== Metabolites of HOG oligodendroglioma cells expressing IDH1 R132H compared with empty-vector cells (HILIC positive mode) ==

HOG human oligodendroglioma cells were engineered to express IDH1 R132H or carry an empty vector, and both received DMSO for 24 hours. The R132H mutant gains the ability to make 2-hydroxyglutarate, which inhibits many 2-oxoglutarate-dependent enzymes. Extracts were measured by HILIC mass spectrometry in positive ion mode.

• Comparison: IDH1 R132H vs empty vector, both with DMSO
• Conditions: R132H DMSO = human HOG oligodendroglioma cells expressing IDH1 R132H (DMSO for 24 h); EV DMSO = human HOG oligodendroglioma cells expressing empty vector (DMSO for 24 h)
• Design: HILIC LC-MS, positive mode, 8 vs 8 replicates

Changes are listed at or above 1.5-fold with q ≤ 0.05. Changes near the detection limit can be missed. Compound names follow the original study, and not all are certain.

Of 188 compounds compared, 18 were higher and 16 lower in “R132H DMSO” than in “EV DMSO”.

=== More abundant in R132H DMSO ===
{"molecule": "Arginyl-alanine", "fold_change": "3.4x"}
{"molecule": "Nicotinamide mononucleotide", "fold_change": "3.1x"}
{"molecule": "Phosphoethanolamine", "fold_change": "3.1x"}
{"molecule": "Guanosine", "fold_change": "2.4x"}
{"molecule": "dADP", "fold_change": "2.2x"}
{"molecule": "Alanyltyrosine", "fold_change": "2.1x"}
{"molecule": "CAR 8:0;OH", "fold_change": "1.9x"}
{"molecule": "CAR 6:0;OH", "fold_change": "1.9x"}
{"molecule": "AMP", "fold_change": "1.9x"}
{"molecule": "ADP-ribose", "fold_change": "1.9x"}
{"molecule": "Citrulline", "fold_change": "1.9x"}
{"molecule": "dGMP", "fold_change": "1.9x"}
{"molecule": "Cystathionine", "fold_change": "1.8x"}
{"molecule": "CAR 16:0", "fold_change": "1.7x"}
{"molecule": "6-Phosphogluconolactone", "fold_change": "1.6x"}
{"molecule": "CAR 18:1", "fold_change": "1.6x"}
{"molecule": "Val-Lys", "fold_change": "1.6x"}
{"molecule": "Glycine", "fold_change": "1.5x"}

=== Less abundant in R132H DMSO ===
{"name": "PC 44:8", "fold_change": "4x"}
{"name": "N-alpha-Acetyllysine", "fold_change": "2.4x"}
{"name": "Aminoadipic acid", "fold_change": "2x"}
{"name": "Guanidoacetic acid", "fold_change": "1.9x"}
{"name": "Phosphorylcholine", "fold_change": "1.9x"}
{"name": "8-Aminocaprylic acid", "fold_change": "1.7x"}
{"name": "CAR 5:0", "fold_change": "1.7x"}
{"name": "LPC 22:4", "fold_change": "1.6x"}
{"name": "PC 40:8", "fold_change": "1.6x"}
{"name": "PC 40:5", "fold_change": "1.6x"}
{"name": "CAR 5:0;OH", "fold_change": "1.6x"}
{"name": "PC 40:4", "fold_change": "1.6x"}
{"name": "PE 40:5", "fold_change": "1.6x"}
{"name": "PE 40:7", "fold_change": "1.6x"}
{"name": "CAR 3:0", "fold_change": "1.6x"}
{"name": "PE 38:1", "fold_change": "1.5x"}

Nicotinamide mononucleotide and phosphoethanolamine rise about 3-fold in the mutant cells, along with several nucleotides such as AMP, dADP and dGMP. Several long polyunsaturated phosphatidylcholines and phosphatidylethanolamines are lower. Each group is a single engineered cell line with replicate cultures, so some differences may reflect how each line was derived rather than the mutant enzyme itself.